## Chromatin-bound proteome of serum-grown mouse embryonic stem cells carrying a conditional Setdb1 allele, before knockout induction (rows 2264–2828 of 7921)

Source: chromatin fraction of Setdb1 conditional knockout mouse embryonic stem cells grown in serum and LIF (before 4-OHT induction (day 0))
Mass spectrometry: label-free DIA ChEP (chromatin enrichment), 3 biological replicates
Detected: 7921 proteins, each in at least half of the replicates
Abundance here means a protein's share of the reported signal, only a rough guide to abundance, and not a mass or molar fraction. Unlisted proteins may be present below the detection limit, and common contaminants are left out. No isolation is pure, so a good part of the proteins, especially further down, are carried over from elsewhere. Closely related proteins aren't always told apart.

2264. Mlxip  24 ppm, known location: cytoplasm and nucleus
2265. Mob1a/Mob1b  24 ppm
2266. Ss18  24 ppm, known location: nucleus
2267. Ashwin (Q922M7)  24 ppm, known location: nucleus
2268. Shprh  24 ppm
2269. Med19  24 ppm, known location: nucleus
2270. Pou2f1  24 ppm
2271. Rpp38  24 ppm
2272. Lsm11  24 ppm, known location: nucleus
2273. Atp5f1b  24 ppm, known location: mitochondrion
2274. Rab1a  24 ppm, known location: Golgi and endoplasmic reticulum
2275. Ank3  24 ppm
2276. Eppk1  24 ppm, known location: cytoplasm and cytoskeleton
2277. Gemin4  24 ppm
2278. Tpd52  24 ppm
2279. Zfp990  24 ppm
2280. Abcf1  24 ppm, known location: cytoplasm and nucleus
2281. Cenpt  24 ppm, known location: nucleus and chromosome
2282. Dot1l  24 ppm
2283. Cbfb  24 ppm, known location: nucleus
2284. Wwtr1  24 ppm, known location: nucleus and cytoplasm
2285. Clip1  24 ppm, known location: cytoplasm and cytoskeleton
2286. Rap1b  24 ppm, known location: cell membrane and cytoplasm
2287. Msh3  24 ppm
2288. Rad54l  24 ppm, known location: nucleus
2289. Cops4  24 ppm, known location: cytoplasm and nucleus
2290. Rpl38  24 ppm, known location: cytoplasm
2291. Eif4g1  24 ppm
2292. Gm15446  24 ppm
2293. Lsm14b  24 ppm, known location: cytoplasm and cytoplasmic ribonucleoprotein granule
2294. Naca  24 ppm, known location: cytoplasm and nucleus
2295. Pcbp4  24 ppm, known location: cytoplasm
2296. Smtn  23 ppm, known location: cytoplasm and cytoskeleton
2297. Mepce  23 ppm, known location: nucleus
2298. Rere  23 ppm, known location: nucleus and pml body
2299. Prr14l  23 ppm
2300. Nudcd3  23 ppm
2301. Ints5  23 ppm, known location: nucleus and cytoplasm
2302. Eif3k  23 ppm, known location: nucleus and cytoplasm
2303. Ptk2  23 ppm, known location: cell junction and focal adhesion
2304. Psmd3  23 ppm
2305. Prkcsh  23 ppm, known location: endoplasmic reticulum
2306. Aggf1  23 ppm, known location: cytoplasm and secreted
2307. Hdlbp  23 ppm, known location: cytoplasm and nucleus
2308. Nsf  23 ppm, known location: cytoplasm
2309. Usp4  23 ppm, known location: cytoplasm and nucleus
2310. Pabpc4  23 ppm
2311. Dhx34  23 ppm
2312. Kdm1b  23 ppm, known location: nucleus and chromosome
2313. G2e3  23 ppm, known location: nucleus and nucleolus
2314. Rpl37a  23 ppm, known location: cytoplasm
2315. Gcc2  23 ppm, known location: cytoplasm and Golgi
2316. Bcl7c  23 ppm
2317. Angel2  23 ppm
2318. Pole3  23 ppm, known location: nucleus
2319. Nudt4  23 ppm, known location: cytoplasm
2320. Triobp  23 ppm, known location: nucleus and cytoplasm
2321. Cntrl  23 ppm, known location: cytoplasm and cytoskeleton
2322. Gzf1  23 ppm, known location: nucleus and cytoplasm
2323. Klf9  23 ppm
2324. Zfp869  23 ppm
2325. Rps6ka3  23 ppm, known location: nucleus and cytoplasm
2326. Psmd7  23 ppm
2327. Atf7ip2  23 ppm, known location: nucleus
2328. Fn3krp  23 ppm
2329. Mthfd1l  23 ppm, known location: mitochondrion
2330. Hmg20b  23 ppm, known location: nucleus and chromosome
2331. Gm45871  23 ppm
2332. Tbrg1  23 ppm, known location: nucleus
2333. Glul  23 ppm, known location: cytoplasm and cytosol
2334. Eif1ad  23 ppm, known location: nucleus
2335. Lage3  23 ppm, known location: cytoplasm and nucleus
2336. Pnp  23 ppm, known location: cytoplasm
2337. Zfp977  23 ppm
2338. Zbed5  23 ppm
2339. Nmd3  23 ppm, known location: cytoplasm and nucleus
2340. Fhl1  23 ppm, known location: cytoplasm and nucleus
2341. Spr  23 ppm
2342. H3-3a  23 ppm, known location: nucleus and chromosome
2343. Ccnt2  23 ppm, known location: cytoplasm and perinuclear region
2344. Znf787  22 ppm, known location: nucleus
2345. Sec14l1  22 ppm, known location: cytoplasm and Golgi
2346. Ptpa  22 ppm, known location: cytoplasm and nucleus
2347. Taf3  22 ppm, known location: nucleus
2348. Anapc7  22 ppm, known location: cytoplasm and cytoskeleton
2349. Ercc6  22 ppm, known location: nucleus and chromosome
2350. P4hb  22 ppm, known location: endoplasmic reticulum and melanosome
2351. Jcad  22 ppm, known location: cell junction and adherens junction
2352. Ehd1  22 ppm, known location: recycling endosome membrane and early endosome membrane
2353. Zfp62  22 ppm, known location: nucleus
2354. Psmd11  22 ppm
2355. Cdk2  22 ppm, known location: cytoplasm and cytoskeleton
2356. Gcfc2  22 ppm, known location: nucleus and nucleoplasm
2357. Rac1  22 ppm
2358. Prps2  22 ppm
2359. Sinhcaf  22 ppm, known location: nucleus
2360. Kdm5a  22 ppm, known location: nucleus and nucleolus
2361. Tfam  22 ppm, known location: mitochondrion and nucleus
2362. Zfp936  22 ppm
2363. Urod  22 ppm, known location: cytoplasm and cytosol
2364. Zrsr2  22 ppm, known location: nucleus
2365. Recql5  22 ppm, known location: nucleus and nucleoplasm
2366. Trp53  22 ppm
2367. Clock  22 ppm, known location: nucleus and cytoplasm
2368. Plin3  22 ppm, known location: lipid droplet and endosome membrane
2369. H1-6  22 ppm, known location: nucleus and chromosome
2370. Chmp3  22 ppm, known location: cytoplasm and cytosol
2371. Cript  22 ppm, known location: cytoplasm and synapse
2372. Rps15  22 ppm, known location: cytoplasm
2373. Zfp41  22 ppm, known location: nucleus
2374. Slmap  22 ppm, known location: cell membrane and sarcolemma
2375. Sptbn1  22 ppm, known location: cytoplasm and cytoskeleton
2376. Aamdc  22 ppm, known location: cytoplasm
2377. Proser1  22 ppm
2378. Sec16a  22 ppm, known location: endoplasmic reticulum and Golgi
2379. Eif3a  22 ppm, known location: cytoplasm and cytoskeleton
2380. Rai1  22 ppm, known location: cytoplasm and nucleus
2381. Vps33b  22 ppm, known location: late endosome membrane and lysosome
2382. Eif3g  22 ppm, known location: cytoplasm and nucleus
2383. Spin4  22 ppm, known location: cytoplasm and nucleus
2384. Ssbp3  22 ppm, known location: nucleus
2385. Glo1  22 ppm
2386. Knl1  22 ppm, known location: nucleus and chromosome
2387. Septin7  22 ppm, known location: cytoplasm and chromosome
2388. Psph  22 ppm, known location: cytoplasm and cytosol
2389. Ammecr1l  21 ppm
2390. Mycn  21 ppm, known location: nucleus
2391. Mat2b  21 ppm
2392. Scml2  21 ppm
2393. Utrn  21 ppm
2394. Usp42  21 ppm
2395. Zgrf1  21 ppm, known location: nucleus
2396. Ttc27  21 ppm
2397. Baz2b  21 ppm, known location: nucleus
2398. Pgm1  21 ppm, known location: cytoplasm
2399. Psmd8  21 ppm
2400. Uck2  21 ppm
2401. Tead4  21 ppm, known location: nucleus
2402. Rps6ka5  21 ppm, known location: nucleus
2403. Ube2s  21 ppm
2404. Nob1  21 ppm, known location: nucleus
2405. Rnpc3  21 ppm, known location: nucleus
2406. Vbp1  21 ppm, known location: cytoplasm and nucleus
2407. Zfp105  21 ppm
2408. Nt5dc1  21 ppm
2409. Mcmbp  21 ppm, known location: nucleus
2410. Elavl3  21 ppm
2411. Haus6  21 ppm
2412. Chd3  21 ppm
2413. Septin9  21 ppm, known location: cytoplasm and cytoskeleton
2414. Pdcd10  21 ppm, known location: cytoplasm and Golgi
2415. Med23  21 ppm, known location: nucleus
2416. Trim11  21 ppm, known location: cytoplasm and nucleus
2417. Chfr  21 ppm, known location: nucleus and pml body
2418. Taf8  21 ppm, known location: nucleus and cytoplasm
2419. Twf1  21 ppm, known location: cytoplasm and cytoskeleton
2420. Mylk  21 ppm, known location: cytoplasm and cell projection
2421. Kif16b  21 ppm, known location: cytoplasm and cytoskeleton
2422. Eif2b1  21 ppm, known location: cytoplasm and cytosol
2423. 4930522L14Rik  21 ppm
2424. Grhl1  21 ppm, known location: nucleus
2425. Ipo8  21 ppm, known location: cytoplasm and nucleus
2426. Kat2b  21 ppm, known location: nucleus and cytoplasm
2427. Fnbp1  21 ppm
2428. Rcor3  21 ppm
2429. Atox1  21 ppm
2430. Sec22b  21 ppm, known location: endoplasmic reticulum and Golgi
2431. Bicral  21 ppm
2432. Pfdn1  21 ppm
2433. Kif5b  21 ppm, known location: cytoplasm and cytoskeleton
2434. Melk  21 ppm, known location: cell membrane
2435. Serf2  21 ppm
2436. Rpl22l1  21 ppm
2437. Gm14401  21 ppm
2438. Zpr1  21 ppm, known location: nucleus and cytoplasm
2439. Rims1  21 ppm, known location: cell membrane and synapse
2440. Dclre1a  21 ppm
2441. Cdca7l  21 ppm, known location: cytoplasm and nucleus
2442. Dnajc13  21 ppm
2443. Zfp106  21 ppm
2444. Cand2  21 ppm, known location: nucleus
2445. Ube3a  21 ppm, known location: cytoplasm and nucleus
2446. Ppm1b  21 ppm
2447. Hltf  21 ppm, known location: cytoplasm and nucleus
2448. Lrrfip2  21 ppm
2449. Ugdh  21 ppm
2450. Oga  20 ppm, known location: cytoplasm and nucleus
2451. Pum1  20 ppm, known location: cytoplasm and p-body
2452. Usp15  20 ppm, known location: cytoplasm and nucleus
2453. Bcl9  20 ppm, known location: nucleus
2454. Snx3  20 ppm
2455. Eif1  20 ppm, known location: cytoplasm
2456. Golgb1  20 ppm
2457. Capn1  20 ppm, known location: cytoplasm and cell membrane
2458. Slc2a3  20 ppm, known location: cell membrane and perikaryon
2459. Hspa14  20 ppm, known location: cytoplasm and cytosol
2460. Kansl1  20 ppm
2461. Map4k4  20 ppm
2462. Impdh2  20 ppm, known location: cytoplasm and nucleus
2463. Ddx11  20 ppm, known location: nucleus and nucleolus
2464. Zcchc7  20 ppm, known location: nucleus and nucleolus
2465. Ubn1  20 ppm, known location: nucleus and nucleoplasm
2466. Med1  20 ppm, known location: nucleus
2467. Bcas3  20 ppm, known location: nucleus and cytoplasm
2468. Cops2  20 ppm, known location: cytoplasm and nucleus
2469. Naa15  20 ppm
2470. Engase  20 ppm, known location: cytoplasm and cytosol
2471. Zfx  20 ppm, known location: nucleus
2472. Napg  20 ppm, known location: membrane and Golgi
2473. Nudt5  20 ppm, known location: nucleus
2474. Uaca  20 ppm
2475. Kansl2  20 ppm, known location: nucleus and mitochondrion
2476. Fbxo38  20 ppm, known location: cytoplasm and cytosol
2477. Znf628  20 ppm, known location: nucleus
2478. Nelfe  20 ppm, known location: nucleus and chromosome
2479. Mlf2  20 ppm, known location: cytoplasm and nucleus
2480. Gse1  20 ppm
2481. Taf9  20 ppm, known location: nucleus
2482. Dcps  20 ppm, known location: cytoplasm and nucleus
2483. Rab5c  20 ppm, known location: cell membrane and early endosome membrane
2484. Katna1  20 ppm, known location: cytoplasm and midbody
2485. Cetn3  20 ppm, known location: cytoplasm and cytoskeleton
2486. Ptk7  20 ppm, known location: membrane and cell junction
2487. Tor1aip1  20 ppm, known location: nucleus
2488. Msantd2  20 ppm
2489. Eif3f  20 ppm, known location: cytoplasm
2490. Copb2  20 ppm, known location: cytoplasm and cytosol
2491. Tars1  20 ppm, known location: cytoplasm
2492. Zfp646  20 ppm
2493. Ezh1  20 ppm, known location: nucleus
2494. Elf2  20 ppm, known location: nucleus
2495. Eif3e  20 ppm, known location: cytoplasm and nucleus
2496. N4bp2l2  20 ppm
2497. Psmf1  20 ppm, known location: cytoplasm and endoplasmic reticulum
2498. Ska3  20 ppm, known location: cytoplasm and cytoskeleton
2499. Mov10  20 ppm, known location: cytoplasm and p-body
2500. Fra10ac1  20 ppm, known location: nucleus
2501. Eefsec  20 ppm, known location: cytoplasm and nucleus
2502. Coro1c  20 ppm, known location: cell membrane and cell projection
2503. Etfb  20 ppm, known location: mitochondrion
2504. Zw10  20 ppm, known location: cytoplasm and endoplasmic reticulum
2505. Yju2b  20 ppm, known location: nucleus
2506. Fxr2  20 ppm
2507. Nefm  20 ppm, known location: cytoplasm and cytoskeleton
2508. Optn  20 ppm, known location: cytoplasm and perinuclear region
2509. Psma1  20 ppm, known location: cytoplasm and nucleus
2510. Gtsf1l  20 ppm
2511. Zfp729b  20 ppm
2512. Ints6  20 ppm, known location: nucleus and chromosome
2513. Thumpd3  19 ppm, known location: cytoplasm
2514. Washc2  19 ppm, known location: early endosome membrane and cell membrane
2515. Slc16a1  19 ppm, known location: cell membrane and basolateral cell membrane
2516. Zbtb34  19 ppm
2517. Ube2o  19 ppm, known location: cytoplasm and nucleus
2518. Prps1  19 ppm
2519. Fbxl6  19 ppm
2520. Msantd3  19 ppm
2521. Ptpn1  19 ppm, known location: endoplasmic reticulum
2522. Hyou1  19 ppm, known location: endoplasmic reticulum
2523. Grk6  19 ppm, known location: membrane
2524. Taf10  19 ppm, known location: nucleus
2525. Polr2g  19 ppm, known location: nucleus
2526. Ppp4c  19 ppm, known location: cytoplasm and nucleus
2527. Bnip1  19 ppm, known location: endoplasmic reticulum and mitochondrion
2528. Usp34  19 ppm
2529. Actr3  19 ppm, known location: cytoplasm and cytoskeleton
2530. Pitpna  19 ppm, known location: cytoplasm and nucleus
2531. Tubb2b  19 ppm, known location: cytoplasm and cytoskeleton
2532. Aip  19 ppm, known location: cytoplasm
2533. Mbd4  19 ppm
2534. Eps15l1  19 ppm, known location: cell membrane and nucleus
2535. Rexo1  19 ppm, known location: nucleus
2536. Wbp2  19 ppm, known location: cytoplasm and nucleus
2537. Ak6  19 ppm, known location: cytoplasm and nucleus
2538. Rfx5  19 ppm, known location: nucleus
2539. Psmd4  19 ppm
2540. Ell2  19 ppm, known location: nucleus
2541. Tssc4  19 ppm, known location: nucleus and cytoplasm
2542. Psmd12  19 ppm
2543. Clk4  19 ppm, known location: nucleus
2544. Wdr48  19 ppm, known location: nucleus and cytoplasm
2545. Nup210  19 ppm, known location: nucleus and nuclear pore complex
2546. Tyw1  19 ppm
2547. Ap3d1  19 ppm, known location: cytoplasm and Golgi
2548. Zfp534  19 ppm
2549. Mapk8  19 ppm
2550. Cycs  19 ppm, known location: mitochondrion
2551. Psmd9  19 ppm
2552. Bhlhe40  19 ppm, known location: cytoplasm and nucleus
2553. Nfyc  19 ppm, known location: nucleus
2554. Sar1a  19 ppm
2555. Krt7  19 ppm
2556. Trmt6  19 ppm, known location: nucleus
2557. Arid3a  19 ppm, known location: nucleus and cytoplasm
2558. Psmd14  19 ppm
2559. Skt  19 ppm, known location: cytoplasm and cytoskeleton
2560. Elp2  19 ppm, known location: cytoplasm and nucleus
2561. Prdm5  19 ppm, known location: nucleus
2562. Ago2  18 ppm, known location: cytoplasm and p-body
2563. Rbm47  18 ppm, known location: nucleus and cytoplasm
2564. Gemin5  18 ppm, known location: nucleus and nucleoplasm
2565. Pygb  18 ppm
2566. Cop1  18 ppm, known location: nucleus and cytoplasm
2567. Znf148  18 ppm, known location: nucleus
2568. Spc25  18 ppm, known location: nucleus and chromosome
2569. Mier1  18 ppm, known location: nucleus
2570. Sox13  18 ppm, known location: nucleus and cytoplasm
2571. Ppl  18 ppm
2572. Gspt1  18 ppm
2573. Lsm5  18 ppm, known location: nucleus
2574. Dst  18 ppm
2575. Trim41  18 ppm, known location: cytoplasm and nucleus
2576. Ythdf2  18 ppm, known location: cytoplasm and cytosol
2577. Satb1  18 ppm, known location: nucleus and pml body
2578. Sptlc2  18 ppm, known location: endoplasmic reticulum
2579. Kat6a  18 ppm, known location: nucleus and nucleolus
2580. Ciz1  18 ppm
2581. Elp3  18 ppm, known location: cytoplasm and nucleus
2582. Pdcd2  18 ppm
2583. Prpf18  18 ppm, known location: nucleus
2584. Znf609  18 ppm, known location: nucleus
2585. Xrn1  18 ppm
2586. Arl6ip4  18 ppm, known location: nucleus and nucleolus
2587. Ubp1  18 ppm, known location: nucleus
2588. Recql  18 ppm, known location: nucleus
2589. Lcmt1  18 ppm
2590. Zmat3  18 ppm, known location: nucleus and nucleolus
2591. Epc2  18 ppm, known location: nucleus
2592. Ndc1  18 ppm, known location: nucleus and nuclear pore complex
2593. Custos  18 ppm, known location: nucleus
2594. Coro7  18 ppm, known location: Golgi and cytoplasmic vesicle
2595. Oxsr1  18 ppm, known location: cytoplasm
2596. Dusp9  18 ppm
2597. Ccdc124  18 ppm, known location: cytoplasm and cytoskeleton
2598. Tipin  18 ppm, known location: cytoplasm and nucleus
2599. Eri1  18 ppm, known location: cytoplasm and nucleus
2600. Cpne1  18 ppm, known location: nucleus and cytoplasm
2601. Nes  18 ppm
2602. Cenpn  18 ppm, known location: nucleus and chromosome
2603. Npepps  18 ppm, known location: cytoplasm and cytosol
2604. Acyp1  18 ppm
2605. Ttk  18 ppm
2606. Trip10  18 ppm, known location: cytoplasm and cytoskeleton
2607. Brox  18 ppm, known location: nucleus
2608. Nanp  18 ppm
2609. Ube2z  18 ppm, known location: cytoplasm and nucleus
2610. Syne1  18 ppm, known location: nucleus and cytoplasm
2611. Zbtb44  18 ppm
2612. Pdia4  18 ppm, known location: endoplasmic reticulum and melanosome
2613. Shkbp1  18 ppm, known location: lysosome
2614. Nmt1  18 ppm, known location: cytoplasm and cytosol
2615. Thap4  18 ppm, known location: cytoplasm and nucleus
2616. Sacs  18 ppm, known location: cytoplasm
2617. Taf1b  18 ppm, known location: nucleus and nucleolus
2618. Med25  18 ppm
2619. Stxbp2  18 ppm
2620. Gm35315  18 ppm
2621. Haspin  18 ppm, known location: nucleus and chromosome
2622. Zbtb14  18 ppm, known location: nucleus
2623. Spice1  18 ppm, known location: cytoplasm and cytoskeleton
2624. Cenpe  18 ppm
2625. Yap1  18 ppm, known location: cytoplasm and nucleus
2626. Gpatch11  18 ppm, known location: chromosome and centromere
2627. Taf5l  18 ppm, known location: nucleus
2628. Faim  18 ppm, known location: cytoplasm
2629. Slc3a2  18 ppm, known location: apical cell membrane and cell membrane
2630. Ccdc71  18 ppm
2631. Pdia6  18 ppm, known location: endoplasmic reticulum and cell membrane
2632. Septin11  18 ppm, known location: cytoplasm and cytoskeleton
2633. Znf318  18 ppm, known location: nucleus
2634. Ergic2  18 ppm, known location: endoplasmic reticulum and Golgi
2635. Phf19  17 ppm, known location: nucleus
2636. Hira  17 ppm, known location: nucleus and pml body
2637. Dnaaf5  17 ppm, known location: cytoplasm and cytoplasmic granule
2638. Dyrk1a  17 ppm, known location: nucleus
2639. Dtnb  17 ppm, known location: cytoplasm and postsynaptic density
2640. Copa  17 ppm, known location: cytoplasm and Golgi
2641. Dppa3  17 ppm, known location: nucleus and cytoplasm
2642. Gm10778  17 ppm
2643. Rbis  17 ppm, known location: nucleus and nucleolus
2644. Dync1li2  17 ppm, known location: cytoplasm and cytoskeleton
2645. Afg2a  17 ppm, known location: cytoplasm and mitochondrion
2646. Map2k3  17 ppm
2647. Ppp2r1b  17 ppm
2648. Ube2e2  17 ppm
2649. Ccdc43  17 ppm
2650. Slf2  17 ppm
2651. Jade2  17 ppm
2652. Ccdc141  17 ppm, known location: cytoplasm and cytoskeleton
2653. Arap1  17 ppm, known location: cytoplasm and Golgi
2654. Zfp268  17 ppm
2655. Add3  17 ppm, known location: cytoplasm and cytoskeleton
2656. Rab15  17 ppm, known location: cell membrane
2657. Epb41l2  17 ppm, known location: cytoplasm and cytoskeleton
2658. Kif15  17 ppm, known location: cytoplasm and cytoskeleton
2659. Ddi2  17 ppm, known location: cytoplasm and cytosol
2660. Mutyh  17 ppm, known location: nucleus and mitochondrion
2661. Cenpl  17 ppm, known location: nucleus and chromosome
2662. Znf521  17 ppm, known location: nucleus
2663. Ubqln1  17 ppm, known location: nucleus and cytoplasm
2664. Znf574  17 ppm, known location: nucleus
2665. Znf263  17 ppm, known location: nucleus
2666. Prmt5  17 ppm, known location: cytoplasm and nucleus
2667. Rexo2  17 ppm, known location: mitochondrion and cytoplasm
2668. Aarsd1  17 ppm, known location: cytoplasm
2669. Pgls  17 ppm, known location: cytoplasm
2670. UPF0690 protein C1orf52 homolog (Q9CWU4)  17 ppm
2671. Triml2  17 ppm
2672. Cux2  17 ppm, known location: nucleus
2673. Dmtn  17 ppm, known location: cytoplasm and cytosol
2674. Zscan21  17 ppm, known location: nucleus
2675. Srek1ip1  17 ppm
2676. Rapgef1  17 ppm
2677. Wtip  17 ppm, known location: cell junction and focal adhesion
2678. Pja1  17 ppm
2679. Usp24  17 ppm
2680. Nrip1  17 ppm, known location: nucleus
2681. Aldh9a1  17 ppm, known location: cytoplasm and cytosol
2682. Soat1  17 ppm, known location: endoplasmic reticulum
2683. Bahcc1  17 ppm
2684. Zbtb8a  17 ppm, known location: nucleus
2685. Dsp  17 ppm, known location: cell junction and desmosome
2686. Zmynd11  17 ppm, known location: nucleus and chromosome
2687. Gli2  17 ppm, known location: nucleus and cytoplasm
2688. Uncharacterized protein C3orf38 homolog (Q3TTL0)  17 ppm
2689. Cars1  17 ppm, known location: cytoplasm
2690. Tsen34  17 ppm, known location: nucleus and nucleolus
2691. Sorbs1  17 ppm, known location: cell junction and adherens junction
2692. Eif3h  17 ppm, known location: cytoplasm
2693. Dhcr7  17 ppm, known location: endoplasmic reticulum
2694. Pdhb  17 ppm, known location: mitochondrion
2695. Cmtr1  17 ppm, known location: nucleus
2696. Mdm1  17 ppm, known location: nucleus and cytoplasm
2697. Eif4a2  17 ppm
2698. Gnai2  17 ppm, known location: cytoplasm and cytoskeleton
2699. Fpgs  17 ppm, known location: mitochondrion and cytoplasm
2700. Ppp2r5c  17 ppm, known location: nucleus and chromosome
2701. Zfp65  17 ppm
2702. Ing4  17 ppm, known location: nucleus
2703. Brwd3  16 ppm
2704. Anxa6  16 ppm
2705. Map2k4  16 ppm, known location: cytoplasm and nucleus
2706. Dnajc24  16 ppm, known location: cytoplasm and cytoskeleton
2707. Kat5  16 ppm, known location: nucleus and chromosome
2708. Etaa1  16 ppm, known location: nucleus
2709. Dhx40  16 ppm
2710. Apoe  16 ppm, known location: secreted and extracellular space
2711. Esrp1  16 ppm
2712. Nkx6-3  16 ppm, known location: nucleus
2713. Actr6  16 ppm
2714. Snx2  16 ppm, known location: early endosome membrane and cell projection
2715. Por  16 ppm, known location: endoplasmic reticulum
2716. Trub1  16 ppm, known location: nucleus and cytoplasm
2717. Txnip  16 ppm, known location: cytoplasm
2718. rp9  16 ppm, known location: nucleus
2719. Ccs  16 ppm, known location: cytoplasm
2720. Lrrc47  16 ppm
2721. Gm21411  16 ppm
2722. Clspn  16 ppm, known location: nucleus
2723. Tbl2  16 ppm
2724. Pdcd6ip  16 ppm, known location: cytoplasm and cytosol
2725. Polk  16 ppm, known location: nucleus
2726. Ube2c  16 ppm
2727. Msantd4  16 ppm
2728. Uck1  16 ppm
2729. Zfp740  16 ppm
2730. Vps25  16 ppm, known location: cytoplasm and endosome membrane
2731. Ubxn6  16 ppm, known location: cytoplasm and cytosol
2732. Ccp110  16 ppm, known location: cytoplasm and cytoskeleton
2733. Rnf169  16 ppm, known location: chromosome and nucleus
2734. Atp6v1a  16 ppm, known location: cytoplasm and cytosol
2735. Ndc80  16 ppm, known location: nucleus and chromosome
2736. Trmt5  16 ppm, known location: mitochondrion and nucleus
2737. Dhcr24  16 ppm, known location: endoplasmic reticulum and Golgi
2738. Ktn1  16 ppm, known location: endoplasmic reticulum
2739. Rabep1  16 ppm, known location: cytoplasm and early endosome
2740. Scnm1  16 ppm, known location: nucleus and nucleoplasm
2741. Gnl1  16 ppm
2742. Tex14  16 ppm, known location: cytoplasm and midbody
2743. Rnaseh2c  16 ppm, known location: nucleus
2744. Tut1  16 ppm, known location: nucleus and nucleolus
2745. Nde1  16 ppm, known location: cytoplasm and cytoskeleton
2746. Dgka  16 ppm, known location: cytoplasm and cytosol
2747. Ap2b1  16 ppm, known location: cell membrane and membrane
2748. Zfp91  16 ppm, known location: nucleus
2749. Usp9x  16 ppm, known location: cytoplasm and cytosol
2750. Zfp777  16 ppm
2751. Dlg5  16 ppm, known location: cell junction and cell membrane
2752. Gfpt1  16 ppm
2753. Snf8  16 ppm, known location: cytoplasm and endosome membrane
2754. Cdc27  16 ppm, known location: nucleus and cytoplasm
2755. Prep  16 ppm, known location: cytoplasm
2756. Necap1  16 ppm, known location: cytoplasmic vesicle and clathrin-coated vesicle membrane
2757. Ccdc66  16 ppm, known location: cytoplasm and cytoskeleton
2758. Nlrp4f  16 ppm
2759. Snd1  16 ppm, known location: cytoplasm and nucleus
2760. Znf592  16 ppm, known location: nucleus
2761. Nit1  16 ppm, known location: mitochondrion and cytoplasm
2762. Igbp1  16 ppm, known location: cytoplasm
2763. Cdc20  16 ppm, known location: cytoplasm and cytoskeleton
2764. Dip2b  16 ppm, known location: cell projection and dendrite
2765. Med15  16 ppm, known location: cytoplasm and nucleus
2766. Ado  16 ppm
2767. Galk2  16 ppm
2768. Rnf138  16 ppm, known location: chromosome
2769. Ajuba  16 ppm, known location: cytoplasm and cytoskeleton
2770. Eif5  16 ppm, known location: cytoplasm
2771. Zfp286  16 ppm
2772. Psrc1  16 ppm, known location: cytoplasm and cytoskeleton
2773. Mnd1  16 ppm, known location: nucleus
2774. Septin1  16 ppm, known location: cytoplasm and cytoskeleton
2775. Etfa  16 ppm, known location: mitochondrion
2776. Zgpat  16 ppm, known location: nucleus
2777. Srp72  16 ppm
2778. Znf865  16 ppm, known location: nucleus
2779. Eya3  16 ppm
2780. Ift122  16 ppm, known location: cell projection and cilium
2781. Adissp  16 ppm, known location: secreted
2782. Aptx  16 ppm, known location: nucleus and nucleoplasm
2783. Dennd2c  16 ppm
2784. Parp3  15 ppm, known location: nucleus and chromosome
2785. Usp32  15 ppm, known location: Golgi
2786. Gtf2a1  15 ppm, known location: nucleus
2787. Znf654  15 ppm, known location: nucleus
2788. Eif3j1  15 ppm, known location: cytoplasm
2789. Pimreg  15 ppm, known location: nucleus and nucleolus
2790. Maff  15 ppm, known location: nucleus
2791. Ermp1  15 ppm, known location: endoplasmic reticulum
2792. Nt5c3b  15 ppm, known location: cytoplasm
2793. Top3b  15 ppm
2794. Med16  15 ppm
2795. Wdr4  15 ppm, known location: nucleus and chromosome
2796. Chmp1b1  15 ppm, known location: cytoplasm and cytosol
2797. E2f4  15 ppm, known location: nucleus
2798. Spcs2  15 ppm, known location: endoplasmic reticulum
2799. Cdc34  15 ppm, known location: cytoplasm and nucleus
2800. Vcpip1  15 ppm, known location: nucleus and cytoplasm
2801. Adprs  15 ppm, known location: nucleus and cytoplasm
2802. Arpp19  15 ppm, known location: cytoplasm
2803. Tbc1d10a  15 ppm, known location: cell projection and microvillus
2804. Arpc3  15 ppm, known location: cytoplasm and cytoskeleton
2805. Rps21  15 ppm, known location: cytoplasm and cytosol
2806. Rrm1  15 ppm, known location: cytoplasm
2807. Aco2  15 ppm, known location: mitochondrion
2808. Psma6  15 ppm, known location: cytoplasm and nucleus
2809. Map2k7  15 ppm, known location: nucleus and cytoplasm
2810. Ing1  15 ppm, known location: nucleus
2811. Mrgbp  15 ppm, known location: nucleus
2812. Ppil3  15 ppm
2813. Zfp444  15 ppm
2814. Cdyl  15 ppm, known location: nucleus and chromosome
2815. Bcor  15 ppm, known location: nucleus
2816. Psmb4  15 ppm, known location: cytoplasm and nucleus
2817. Gle1  15 ppm, known location: nucleus and cytoplasm
2818. Cbx2  15 ppm, known location: nucleus and chromosome
2819. Phf12  15 ppm, known location: nucleus
2820. Cryz  15 ppm, known location: cytoplasm
2821. Zcchc4  15 ppm, known location: cytoplasm and nucleus
2822. Eef2k  15 ppm
2823. Ap2s1  15 ppm, known location: cell membrane and membrane
2824. Ubap2l  15 ppm, known location: nucleus and chromosome
2825. Vasp  15 ppm, known location: cytoplasm and cytoskeleton
2826. Eif3c  15 ppm, known location: cytoplasm
2827. Atp6v1h  15 ppm, known location: cytoplasmic vesicle and clathrin-coated vesicle membrane
2828. Pdhx  15 ppm, known location: mitochondrion